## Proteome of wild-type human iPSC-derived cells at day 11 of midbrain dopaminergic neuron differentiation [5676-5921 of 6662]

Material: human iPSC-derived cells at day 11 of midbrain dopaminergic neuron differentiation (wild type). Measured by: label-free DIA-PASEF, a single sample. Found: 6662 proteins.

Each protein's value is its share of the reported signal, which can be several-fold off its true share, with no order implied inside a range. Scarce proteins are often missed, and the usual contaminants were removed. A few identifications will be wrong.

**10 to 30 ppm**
ABL2 – Tyrosine-protein kinase ABL2 [P42684]
ANKRD16 – Ankyrin repeat domain-containing protein 16 [Q6P6B7]
ANLN – Anillin [Q9NQW6]
AP4E1 – AP-4 complex subunit epsilon-1 [Q9UPM8]
AP5M1 – AP-5 complex subunit mu-1 [Q9H0R1]
ARHGEF40 – Rho guanine nucleotide exchange factor 40 [Q8TER5]
ATAD5 – ATPase family AAA domain-containing protein 5 [Q96QE3]
ATG4C – Cysteine protease ATG4C [Q96DT6]
ATP6V0D2 – V-type proton ATPase subunit d 2 [Q8N8Y2]
ATRN – Attractin [O75882]
BAIAP2L1 – BAR/IMD domain-containing adapter protein 2-like 1 [Q9UHR4]
BAK1 – Bcl-2 homologous antagonist/killer [Q16611]
BAZ2B – Bromodomain adjacent to zinc finger domain protein 2B [Q9UIF8]
BBX – HMG box transcription factor BBX [Q8WY36]
BECN1 – Beclin-1 [Q14457]
BRD9 – Bromodomain-containing protein 9 [Q9H8M2]
C2CD4C – C2 calcium-dependent domain-containing protein 4C [Q8TF44]
CAMSAP2 – Calmodulin-regulated spectrin-associated protein 2 [Q08AD1]
CARS2 – Probable cysteine--tRNA ligase, mitochondrial [Q9HA77]
CASP7 – Caspase-7 [P55210]
CBLB – E3 ubiquitin-protein ligase CBL-B [Q13191]
CCDC71 – Coiled-coil domain-containing protein 71 [Q8IV32]
CCDC97 – Coiled-coil domain-containing protein 97 [Q96F63]
CCN1 – CCN family member 1 [O00622]
CD44 – CD44 antigen [P16070]
CDC42BPA – Serine/threonine-protein kinase MRCK alpha [Q5VT25]
CDH1 – Cadherin-1 [P12830]
CDH6 – Cadherin-6 [P55285]
CDK13 – Cyclin-dependent kinase 13 [Q14004]
CDON – Cell adhesion molecule-related/down-regulated by oncogenes [Q4KMG0]
CENPQ – Centromere protein Q [Q7L2Z9]
CENPS – Centromere protein S [Q8N2Z9]
CEP135 – Centrosomal protein of 135 kDa [Q66GS9]
CEP192 – Centrosomal protein of 192 kDa [Q8TEP8]
CERS1 – Ceramide synthase 1 [P27544]
CHST3 – Carbohydrate sulfotransferase 3 [Q7LGC8]
CHTF18 – Chromosome transmission fidelity protein 18 homolog [Q8WVB6]
CHTF8 – Chromosome transmission fidelity protein 8 homolog [P0CG13]
CHUK – Inhibitor of nuclear factor kappa-B kinase subunit alpha [O15111]
CLGN – Calmegin [O14967]
CNNM2 – Metal transporter CNNM2 [Q9H8M5]
COQ7 – NADPH-dependent 3-demethoxyubiquinone 3-hydroxylase, mitochondrial [Q99807]
CPNE2 – Copine-2 [Q96FN4]
CTNNBIP1 – Beta-catenin-interacting protein 1 [Q9NSA3]
CWC15 – Spliceosome-associated protein CWC15 homolog [Q9P013]
DCAF11 – DDB1- and CUL4-associated factor 11 [Q8TEB1]
DFFB – DNA fragmentation factor subunit beta [O76075]
DLG5 – Disks large homolog 5 [Q8TDM6]
DNAAF2 – Protein kintoun [Q9NVR5]
DNAJB12 – DnaJ homolog subfamily B member 12 [Q9NXW2]
DNMBP – Dynamin-binding protein [Q6XZF7]
DOLK – Dolichol kinase [Q9UPQ8]
DPP8 – Dipeptidyl peptidase 8 [Q6V1X1]
DPY19L3 – Protein C-mannosyl-transferase DPY19L3 [Q6ZPD9]
DUS1L – tRNA-dihydrouridine(16/17) synthase [NAD(P)(+)]-like [Q6P1R4]
DUSP6 – Dual specificity protein phosphatase 6 [Q16828]
DYNC2LI1 – Cytoplasmic dynein 2 light intermediate chain 1 [Q8TCX1]
ECD – Protein ecdysoneless homolog [O95905]
EFCC1 – EF-hand and coiled-coil domain-containing protein 1 [Q9HA90]
EFEMP2 – EGF-containing fibulin-like extracellular matrix protein 2 [O95967]
EGFLAM – Pikachurin [Q63HQ2]
EIF1 – Eukaryotic translation initiation factor 1 [P41567]
EIF4ENIF1 – Eukaryotic translation initiation factor 4E transporter [Q9NRA8]
ELP5 – Elongator complex protein 5 [Q8TE02]
EMILIN1 – EMILIN-1 [Q9Y6C2]
EMSY – BRCA2-interacting transcriptional repressor EMSY [Q7Z589]
ENOSF1 – Mitochondrial enolase superfamily member 1 [Q7L5Y1]
EPHB4 – Ephrin type-B receptor 4 [P54760]
ERCC1 – DNA excision repair protein ERCC-1 [P07992]
ERF – ETS domain-containing transcription factor ERF [P50548]
ERICH1 – Glutamate-rich protein 1 [Q86X53]
EVL – Ena/VASP-like protein [Q9UI08]
FAM76B – Protein FAM76B [Q5HYJ3]
FAT1 – Protocadherin Fat 1 [Q14517]
FBXL20 – F-box/LRR-repeat protein 20 [Q96IG2]
FBXO21 – F-box only protein 21 [O94952]
FBXW9 – F-box/WD repeat-containing protein 9 [Q5XUX1]
FCHO2 – F-BAR domain only protein 2 [Q0JRZ9]
FIGN – Fidgetin [Q5HY92]
FIGNL2 – Fidgetin-like protein 2 [A6NMB9]
FOXP4 – Forkhead box protein P4 [Q8IVH2]
FRA10AC1 – Protein FRA10AC1 [Q70Z53]
FRZB – Secreted frizzled-related protein 3 [Q92765]
FUNDC2 – FUN14 domain-containing protein 2 [Q9BWH2]
GBA2 – Non-lysosomal glucosylceramidase [Q9HCG7]
GCAT – 2-amino-3-ketobutyrate coenzyme A ligase, mitochondrial [O75600]
GFER – FAD-linked sulfhydryl oxidase ALR [P55789]
GLUD2 – Glutamate dehydrogenase 2, mitochondrial [P49448]
GMEB2 – Glucocorticoid modulatory element-binding protein 2 [Q9UKD1]
GNA12 – Guanine nucleotide-binding protein subunit alpha-12 [Q03113]
GPRC5B – G-protein coupled receptor family C group 5 member B [Q9NZH0]
GRPEL2 – GrpE protein homolog 2, mitochondrial [Q8TAA5]
GSTT1 – Glutathione S-transferase theta-1 [P30711]
HMCN1 – Hemicentin-1 [Q96RW7]
HYCC1 – Hyccin [Q9BYI3]
IBTK – Inhibitor of Bruton tyrosine kinase [Q9P2D0]
ID3 – DNA-binding protein inhibitor ID-3 [Q02535]
IMPA2 – Inositol monophosphatase 2 [O14732]
ISG20L2 – Interferon-stimulated 20 kDa exonuclease-like 2 [Q9H9L3]
KCMF1 – E3 ubiquitin-protein ligase KCMF1 [Q9P0J7]
KCTD3 – BTB/POZ domain-containing protein KCTD3 [Q9Y597]
KIAA0319L – Dyslexia-associated protein KIAA0319-like protein [Q8IZA0]
KIF20A – Kinesin-like protein KIF20A [O95235]
KLHL22 – Kelch-like protein 22 [Q53GT1]
KLHL7 – Kelch-like protein 7 [Q8IXQ5]
LCMT2 – tRNA wybutosine-synthesizing protein 4 [O60294]
LENG8 – Leukocyte receptor cluster member 8 [Q96PV6]
LIMK1 – LIM domain kinase 1 [P53667]
LIPA – Lysosomal acid lipase/cholesteryl ester hydrolase [P38571]
LIPE – Hormone-sensitive lipase [Q05469]
LONP2 – Lon protease homolog 2, peroxisomal [Q86WA8]
LPIN2 – Phosphatidate phosphatase LPIN2 [Q92539]
LRIG1 – Leucine-rich repeats and immunoglobulin-like domains protein 1 [Q96JA1]
LRRC63 – Leucine-rich repeat-containing protein 63 [Q05C16]
MAN1A2 – Mannosyl-oligosaccharide 1,2-alpha-mannosidase IB [O60476]
MAPK12 – Mitogen-activated protein kinase 12 [P53778]
MAST2 – Microtubule-associated serine/threonine-protein kinase 2 [Q6P0Q8]
MBTD1 – MBT domain-containing protein 1 [Q05BQ5]
MCM3AP – Germinal-center associated nuclear protein [O60318]
MCRS1 – Microspherule protein 1 [Q96EZ8]
MED18 – Mediator of RNA polymerase II transcription subunit 18 [Q9BUE0]
MED25 – Mediator of RNA polymerase II transcription subunit 25 [Q71SY5]
MED31 – Mediator of RNA polymerase II transcription subunit 31 [Q9Y3C7]
METRN – Meteorin [Q9UJH8]
MEX3D – RNA-binding protein MEX3D [Q86XN8]
MFHAS1 – Malignant fibrous histiocytoma-amplified sequence 1 [Q9Y4C4]
MID1 – E3 ubiquitin-protein ligase Midline-1 [O15344]
MITD1 – MIT domain-containing protein 1 [Q8WV92]
MKLN1 – Muskelin [Q9UL63]
MOB3A – MOB kinase activator 3A [Q96BX8]
MPV17L2 – Mpv17-like protein 2 [Q567V2]
MVP – Major vault protein [Q14764]
NAALAD2 – N-acetylated-alpha-linked acidic dipeptidase 2 [Q9Y3Q0]
NEK4 – Serine/threonine-protein kinase Nek4 [P51957]
NEK6 – Serine/threonine-protein kinase Nek6 [Q9HC98]
NFATC1 – Nuclear factor of activated T-cells, cytoplasmic 1 [O95644]
NME3 – Nucleoside diphosphate kinase 3 [Q13232]
NOM1 – Nucleolar MIF4G domain-containing protein 1 [Q5C9Z4]
NUDT18 – 8-oxo-dGDP phosphatase NUDT18 [Q6ZVK8]
NYNRIN – Protein NYNRIN [Q9P2P1]
OGFOD3 – 2-oxoglutarate and iron-dependent oxygenase domain-containing protein 3 [Q6PK18]
OPA3 – Optic atrophy 3 protein [Q9H6K4]
OSGEPL1 – tRNA N6-adenosine threonylcarbamoyltransferase, mitochondrial [Q9H4B0]
OXNAD1 – Oxidoreductase NAD-binding domain-containing protein 1 [Q96HP4]
PABIR2 – PABIR family member 2 [Q7Z309]
PANK1 – Pantothenate kinase 1 [Q8TE04]
PCDHB2 – Protocadherin beta-2 [Q9Y5E7]
PDCD2L – Programmed cell death protein 2-like [Q9BRP1]
PEX3 – Peroxisomal biogenesis factor 3 [P56589]
PHF2 – Lysine-specific demethylase PHF2 [O75151]
PHF3 – PHD finger protein 3 [Q92576]
PHKG2 – Phosphorylase b kinase gamma catalytic chain, liver/testis isoform [P15735]
PHYHD1 – Phytanoyl-CoA dioxygenase domain-containing protein 1 [Q5SRE7]
PI4K2A – Phosphatidylinositol 4-kinase type 2-alpha [Q9BTU6]
PLD2 – Phospholipase D2 [O14939]
PLEKHA7 – Pleckstrin homology domain-containing family A member 7 [Q6IQ23]
PLPP6 – Polyisoprenoid diphosphate/phosphate phosphohydrolase PLPP6 [Q8IY26]
PMM1 – Phosphomannomutase 1 [Q92871]
PNCK – Calcium/calmodulin-dependent protein kinase type 1B [Q6P2M8]
POM121C – Nuclear envelope pore membrane protein POM 121C [A8CG34]
PRKCQ – Protein kinase C theta type [Q04759]
PRODH – Proline dehydrogenase 1, mitochondrial [O43272]
PROX1 – Prospero homeobox protein 1 [Q92786]
PTEN – Phosphatidylinositol 3,4,5-trisphosphate 3-phosphatase and dual-specificity protein phosphatase PTEN [P60484]
PYGO2 – Pygopus homolog 2 [Q9BRQ0]
RAB3IL1 – Guanine nucleotide exchange factor for Rab-3A [Q8TBN0]
RAB3IP – Rab-3A-interacting protein [Q96QF0]
RABEPK – Rab9 effector protein with kelch motifs [Q7Z6M1]
RALGAPA2 – Ral GTPase-activating protein subunit alpha-2 [Q2PPJ7]
RAP2A – Ras-related protein Rap-2a [P10114]
RASAL2 – Ras GTPase-activating protein nGAP [Q9UJF2]
RAVER2 – Ribonucleoprotein PTB-binding 2 [Q9HCJ3]
RCE1 – CAAX prenyl protease 2 [Q9Y256]
RCN3 – Reticulocalbin-3 [Q96D15]
REEP6 – Receptor expression-enhancing protein 6 [Q96HR9]
RETREG2 – Reticulophagy regulator 2 [Q8NC44]
RETSAT – All-trans-retinol 13,14-reductase [Q6NUM9]
RFXAP – Regulatory factor X-associated protein [O00287]
RHBDD3 – Rhomboid domain-containing protein 3 [Q9Y3P4]
RIMKLB – Beta-citrylglutamate synthase B [Q9ULI2]
RINT1 – RAD50-interacting protein 1 [Q6NUQ1]
RMC1 – Regulator of MON1-CCZ1 complex [Q96DM3]
RMI1 – RecQ-mediated genome instability protein 1 [Q9H9A7]
RNF123 – E3 ubiquitin-protein ligase RNF123 [Q5XPI4]
RNF14 – E3 ubiquitin-protein ligase RNF14 [Q9UBS8]
RP2 – Protein XRP2 [O75695]
RRP36 – Ribosomal RNA processing protein 36 homolog [Q96EU6]
SAP30 – Histone deacetylase complex subunit SAP30 [O75446]
SCAF1 – Splicing factor, arginine/serine-rich 19 [Q9H7N4]
SESN2 – Sestrin-2 [P58004]
SETD1B – Histone-lysine N-methyltransferase SETD1B [Q9UPS6]
SHPRH – E3 ubiquitin-protein ligase SHPRH [Q149N8]
SIAE – Sialate O-acetylesterase [Q9HAT2]
SIDT2 – SID1 transmembrane family member 2 [Q8NBJ9]
SIK2 – Serine/threonine-protein kinase SIK2 [Q9H0K1]
SIPA1L3 – Signal-induced proliferation-associated 1-like protein 3 [O60292]
SIRT6 – NAD-dependent protein deacylase sirtuin-6 [Q8N6T7]
SLC17A5 – Sialin [Q9NRA2]
SLC30A6 – Zinc transporter 6 [Q6NXT4]
SLC38A10 – Solute carrier family 38 member 10 [Q9HBR0]
SLC39A14 – Metal cation symporter ZIP14 [Q15043]
SNX10 – Sorting nexin-10 [Q9Y5X0]
SNX7 – Sorting nexin-7 [Q9UNH6]
SOX1 – Transcription factor SOX-1 [O00570]
SPAG5 – Sperm-associated antigen 5 [Q96R06]
SRPX – Sushi repeat-containing protein SRPX [P78539]
STK10 – Serine/threonine-protein kinase 10 [O94804]
SUOX – Sulfite oxidase, mitochondrial [P51687]
TARBP1 – tRNA (guanosine(18)-2'-O)-methyltransferase TARBP1 [Q13395]
TATDN3 – Deoxyribonuclease TATDN3 [Q17R31]
TBC1D10B – TBC1 domain family member 10B [Q4KMP7]
TBP – TATA-box-binding protein [P20226]
TGS1 – Trimethylguanosine synthase [Q96RS0]
THAP9 – DNA transposase THAP9 [Q9H5L6]
TIMM29 – Mitochondrial import inner membrane translocase subunit Tim29 [Q9BSF4]
TIMMDC1 – Complex I assembly factor TIMMDC1, mitochondrial [Q9NPL8]
TMCC1 – Transmembrane and coiled-coil domains protein 1 [O94876]
TMEM201 – Transmembrane protein 201 [Q5SNT2]
TMEM231 – Transmembrane protein 231 [Q9H6L2]
TMEM87A – Transmembrane protein 87A [Q8NBN3]
TMTC4 – Protein O-mannosyl-transferase TMTC4 [Q5T4D3]
TONSL – Tonsoku-like protein [Q96HA7]
TOPORS – E3 ubiquitin-protein ligase Topors [Q9NS56]
TPGS1 – Tubulin polyglutamylase complex subunit 1 [Q6ZTW0]
TRABD – TraB domain-containing protein [Q9H4I3]
TTC27 – Tetratricopeptide repeat protein 27 [Q6P3X3]
TTC7B – Tetratricopeptide repeat protein 7B [Q86TV6]
TUT7 – Terminal uridylyltransferase 7 [Q5VYS8]
UBAP1 – Ubiquitin-associated protein 1 [Q9NZ09]
UBE3D – E3 ubiquitin-protein ligase E3D [Q7Z6J8]
UBTD2 – Ubiquitin domain-containing protein 2 [Q8WUN7]
UGT8 – 2-hydroxyacylsphingosine 1-beta-galactosyltransferase [Q16880]
UNC13B – Protein unc-13 homolog B [O14795]
UPRT – Uracil phosphoribosyltransferase homolog [Q96BW1]
VPS39 – Vam6/Vps39-like protein [Q96JC1]
VWA2 – von Willebrand factor A domain-containing protein 2 [Q5GFL6]
WDR41 – WD repeat-containing protein 41 [Q9HAD4]
WRAP53 – Telomerase Cajal body protein 1 [Q9BUR4]
WWOX – WW domain-containing oxidoreductase [Q9NZC7]
ZC2HC1A – Zinc finger C2HC domain-containing protein 1A [Q96GY0]
ZDHHC7 – Palmitoyltransferase ZDHHC7 [Q9NXF8]
ZNF318 – Zinc finger protein 318 [Q5VUA4]
ZNF423 – Zinc finger protein 423 [Q2M1K9]
ZNF770 – Zinc finger protein 770 [Q6IQ21]
ZNF850 – Zinc finger protein 850 [A8MQ14]
ZSCAN2 – Zinc finger and SCAN domain-containing protein 2 [Q7Z7L9]